**Ogfod1 Prolyl 3-hydroxylase OGFOD1, Mus musculus**

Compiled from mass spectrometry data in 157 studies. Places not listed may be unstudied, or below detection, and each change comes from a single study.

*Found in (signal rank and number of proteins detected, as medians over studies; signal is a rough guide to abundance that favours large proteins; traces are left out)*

granulosa cells | #1000 of 3200 (1 study)
ML-1 cells | #2000 of 7000 (1 study)
B16-F10 cells | #2100 of 7400 (1 study)
Hepa 1-6 cells | #2300 of 7800 (1 study)
forebrain excitatory neurons | #1900 of 4700 (1 study)
Ba/F3 cells | #2200 of 5700 (1 study)
E0771 cells | #2500 of 6000 (1 study)
blood progenitor cells | #3000 of 8300 (1 study)
CGR8 cells | #2700 of 6000 (1 study)
naive CD8+ T cells | #2300 of 4300 (1 study)
B16 cells | #2700 of 5600 (1 study)
T cells | #3200 of 7400 (1 study)
cortex | #3000 of 6700 (1 study)
dentate gyrus granule cell layer | #2300 of 3700 (1 study)
cerebral cortex | #3100 of 6700 (4 studies, 2200 to 4600)
retina | #3300 of 7300 (1 study)
LM3 cells | #3000 of 5800 (1 study)
CLU177 cells | #2500 of 4100 (1 study)
striatum | #3700 of 8800 (1 study)
prefrontal cortex | #3000 of 5600 (4 studies, 2600 to 4000)
heart left ventricle | #2800 of 5000 (1 study)
pancreatic cancer organoids | #2900 of 5100 (1 study)
hippocampal CA pyramidal cell layer | #2500 of 3800 (1 study)
hippocampus | #3500 of 7100 (6 studies, 3300 to 4700)
colon epithelial cells | #3200 of 6200 (2 studies, 2300 to 4200)
thalamus | #3900 of 8800 (1 study)
N9 microglia | #3300 of 6300 (1 study)
lymph node T cells | #3600 of 7000 (1 study)
NIH-3T3 cells | #3500 of 6800 (3 studies, 3400 to 4600)
naive CD4+ T cells | #2600 of 3800 (1 study)
iKras PDAC cells | #3100 of 5100 (1 study)
podocytes | #3700 of 7400 (1 study)
small cell lung cancer cells | #3300 of 5700 (1 study)
MutuDC cells | #3500 of 6400 (1 study)
embryonic stem cells | #3200 of 5300 (11 studies, middle half 2600 to 3900)
brain | #3500 of 6100 (15 studies, middle half 2500 to 3800)
pericytes | #3200 of 5000 (1 study)
LLC cells | #3300 of 5500 (1 study)
C2C12 myotubes | #3300 of 5400 (2 studies, 2500 to 4100)
embryonic fibroblasts | #3700 of 6900 (12 studies, middle half 2500 to 4400)
IMG microglial cells | #4000 of 7700 (2 studies, 3900 to 4100)
NSC-34 cells | #3600 of 6300 (1 study)
CD8+ T cells | #3900 of 7400 (4 studies, 3700 to 4100)
left ventricle | #3200 of 4800 (1 study)
bone marrow-derived macrophages | #4100 of 7800 (1 study)
spermatocytes | #3900 of 7000 (1 study)
pluripotent stem cells | #3900 of 7000 (1 study)
retinal progenitor cells | #3200 of 4700 (1 study)
Th2 cells | #4000 of 7200 (1 study)
right ventricle | #3300 of 4900 (1 study)
BV-2 cells | #3700 of 6200 (3 studies, 1500 to 4100)
natural killer cells | #3200 of 4600 (1 study)
C2C12 cells | #4000 of 7200 (1 study)
Hoxb8 progenitor cells | #3300 of 4800 (1 study)
hepatoma cells | #4400 of 8600 (1 study)
hematopoietic progenitor cells | #3900 of 6600 (1 study)
immortalized macrophages | #3400 of 4900 (1 study)
AML cells | #3600 of 5600 (1 study)
fibroblasts | #3900 of 6400 (2 studies, 2700 to 5000)
spermatogonia | #3800 of 5900 (2 studies, 3200 to 4300)
activated B cells | #4300 of 7800 (2 studies, 4100 to 4500)
CD4+ T cells | #4200 of 7100 (2 studies, 3600 to 4800)
diaphragm | #3900 of 6100 (1 study)
cortical astrocytes | #4100 of 6500 (1 study)
tenocytes | #4200 of 6200 (1 study)
cardiac outflow tract | #4200 of 6200 (1 study)
spinal cord stem cell cultures | #4600 of 7700 (1 study)
cortical neurons | #4900 of 8600 (1 study)
microglia | #4500 of 7000 (3 studies, 3900 to 4800)
astrocytes | #4200 of 6100 (1 study)
Th17 cells | #4200 of 6000 (1 study)
colon | #5300 of 9400 (2 studies, 4700 to 5900)
hypothalamus | #4500 of 6700 (4 studies, 2700 to 4900)
MIN6 cells | #5100 of 8300 (1 study)
muscle stem cells | #4600 of 6900 (1 study)
B cells | #4800 of 7500 (1 study)
neuroblastoma tumor | #5100 of 8200 (2 studies, 4000 to 6300)
testis | #5400 of 8900 (2 studies, 4400 to 6400)
forebrain | #5100 of 7600 (1 study)
spleen | #5400 of 8300 (1 study)
thymus | #5500 of 8000 (1 study)
glomeruli | #6300 of 9700 (1 study)
lung | #6800 of 9700 (1 study)

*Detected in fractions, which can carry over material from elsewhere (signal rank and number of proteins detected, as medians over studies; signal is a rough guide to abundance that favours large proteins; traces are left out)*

embryonic stem cells, chromatin | #2200 of 7900 (1 study)
cerebral cortex, cytosol | #2400 of 8200 (1 study)

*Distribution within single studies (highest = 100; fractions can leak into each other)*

BV-2 cells 100, microglia 47, cultured microglia 22
fractions of neural stem cells: cytosol 100, whole 46, nucleus 10

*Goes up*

LPS + IL-4 stimulation vs naive, in primary B cells from mouse lymph nodes, activated in culture: 4.7x (n=3)
activated vs naive, in primary B cells from mouse lymph nodes: 3.4x (n=3)
LPS and IL-4 (24 h) vs naive, in CD19+ B cells sorted from lymph nodes of adult C57BL/6 mice: 2.2x (n=3)
TLR9 ligand added vs none, in wild-type B cells stimulated with anti-IgM and anti-CD40, in splenic CD23+ B cells from mice, purified and stimulated in vitro: 1.4x (n=4)
TLR9 ligand added vs none, in Rock1 knockout B cells stimulated with anti-IgM and anti-CD40, in splenic CD23+ B cells from mice, purified and stimulated in vitro: 1.4x (n=4)
anti-CD40 (40 h) vs naive, in B cells purified from lymph nodes of adult C57BL/6 mice: 2x (n=3)
anti-CD40 + IL-4 (40 h) vs naive, in B cells purified from lymph nodes of adult C57BL/6 mice: 3x (n=3)
anti-IgM (40 h) vs naive, in B cells purified from lymph nodes of adult C57BL/6 mice: 2.9x (n=3)
anti-IgM + anti-CD40 (40 h) vs naive, in B cells purified from lymph nodes of adult C57BL/6 mice: 3.2x (n=3); this study has 2 more such comparisons
4 weeks vs 1 week of age, in brain of C57BL/6J mice: 2.7x (n=9)
Igf2 GGCT motif deletion vs wild type, in C2C12 mouse myoblast cell lysates: 2.3x
CD3/CD28 activation for 48 h vs non-stimulated, empty vector, in primary CD4+ T cells from mice transduced with an empty vector: 1.7x (n=4)
wild-type C. rodentium-attached cells (6 dpi) vs uninfected, in EpCAM+ colonic epithelial cells sorted from distal colon of C57BL/6 mice: 1.5x (n=3)
Beng50 vs untreated, wild-type cells, in cultured mouse cells with wild-type ZNG1: quantified only in WT Beng50 (n=4)
ZNG1 mutant vs wild type, both with Beng50, in cultured mouse cells with mutant ZNG1 vs cultured mouse cells with wild-type ZNG1: 1.5x (n=4)
day 3 vs day 0 of reprogramming, CYLD-deficient, in mouse embryonic fibroblasts and early iPSC colonies during reprogramming with Yamanaka factors: 1.5x (n=3)
2iL to serum/LIF for 3 days vs 2iL, in mouse E14Tg2a embryonic stem cells: 1.7x (n=3)
Foxn1 overexpression vs GFP control, both in normoxia, in cultured mouse keratinocytes co-cultured with dermal fibroblasts: 1.6x
Ndufs4 knockout vs non-targeting control, in allograft tumors of mouse melanoma cells grown in C57BL/6 mice: 2.8x (n=4)
siRNA knockdown vs negative control siRNA, in cultured NG2-positive pericytes from mouse skin: 1.6x (n=3)

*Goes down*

CYLD-deficient vs wild-type, day 4 of reprogramming, in mouse embryonic fibroblasts and early iPSC colonies during reprogramming with Yamanaka factors: 1.9x (n=3)
IgE and IL-4 vs untreated, in cultured primary mouse mast cells: 1.6x (n=4)
IgE and IL-33 vs untreated, in cultured primary mouse mast cells: 2.2x (n=4)
IL-4 and IL-33 vs untreated, in cultured primary mouse mast cells: 2x (n=4)
IgE, IL-4 and IL-33 vs untreated, in cultured primary mouse mast cells: 1.6x (n=4)
zygotene vs leptotene spermatocytes, in sorted male germ cells from mouse testis: 2.1x (n=3)

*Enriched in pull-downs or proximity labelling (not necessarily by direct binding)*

wild-type Cplx4 peptide pull-down vs SNARE-binding-deficient mutant Cplx4 peptide pull-down, in Cplx4 peptide affinity purifications from detergent extracts of adult mouse retina: 2.2x (n=6, technical repeats)

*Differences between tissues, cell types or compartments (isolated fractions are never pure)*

nucleus vs cytosol, in mouse neural stem cells: 9.7x lower (n=4)

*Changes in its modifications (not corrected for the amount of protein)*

S371 phosphorylation (Q3U0K8): dexamethasone vs untreated, both insulin-stimulated, in mouse 3T3-L1 adipocytes differentiated in culture: 1.6x higher (n=4)
S371 phosphorylation (Q3U0K8): quizartinib (24 h) vs untreated, in mouse Ba/F3 cells expressing FLT3-ITD with the insertion in the juxtamembrane domain: 2.2x higher (n=4)
S400 phosphorylation (Q3U0K8): insulin (100 nM, 10 min) vs no insulin, in control cells, in mouse 3T3-L1 adipocytes differentiated in culture: 3.1x higher (n=6)
S400 phosphorylation (Q3U0K8): insulin (100 nM, 10 min) vs no insulin, in dexamethasone-treated cells, in mouse 3T3-L1 adipocytes differentiated in culture: 2.5x higher (n=4)
S400 phosphorylation (Q3U0K8): chronic insulin vs untreated, both insulin-stimulated, in mouse 3T3-L1 adipocytes differentiated in culture: 3.6x lower (n=4)
S400 phosphorylation (Q3U0K8): TNF vs untreated, both insulin-stimulated, in mouse 3T3-L1 adipocytes differentiated in culture: 2.1x lower (n=4)
S400 phosphorylation (Q3U0K8): pilocarpine-induced status epilepticus vs mock treatment, both 4 h after, diazepam given to both, in hippocampus of adult male C57BL/6N mice: 4.6x higher (n=4)
S400 phosphorylation (Q3U0K8): 32 °C vs 37 °C, both in 350 mOsm/l medium, in quiescent primary lung fibroblasts from mice, grown to confluence in culture: 1.8x lower (n=2)
S400 phosphorylation (Q3U0K8): compound 258 (2 h) vs vehicle (2 h), in muscle bundles of mice: 3.8x higher (n=5)